gltX Glutamate--tRNA ligase, Akkermansia muciniphila

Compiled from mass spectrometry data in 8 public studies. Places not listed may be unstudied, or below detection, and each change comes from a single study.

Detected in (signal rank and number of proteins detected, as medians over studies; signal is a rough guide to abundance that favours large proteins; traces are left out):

• cultured cells	rank 340 of 1400 (6 studies, 150 to 370)
• feces (Mus musculus with Bacteroides caecimuris with Akkermansia muciniphila)	rank 2000 of 3900 (1 study)

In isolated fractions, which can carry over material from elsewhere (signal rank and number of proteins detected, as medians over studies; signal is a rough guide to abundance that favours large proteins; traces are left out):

• cultured cells, EV-free supernatant	rank 140 of 1000 (1 study)
• cultured cells, extracellular vesicles	rank 360 of 1500 (1 study)

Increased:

• added Akkermansia muciniphila vs Bacteroides caecimuris alone, in control mice — feces of gnotobiotic mice colonized with Bacteroides caecimuris — quantified only in wild type, +Akkermansia (n=6)
• added Akkermansia muciniphila vs Bacteroides caecimuris alone, in Hsp60-deleted mice — feces of gnotobiotic mice colonized with Bacteroides caecimuris — quantified only in Hsp60 deletion, +Akkermansia (n=6)

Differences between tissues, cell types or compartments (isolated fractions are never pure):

• extracellular vesicles vs EV-free supernatant — secreted fractions of Akkermansia muciniphila culture medium — 39x lower (n=3)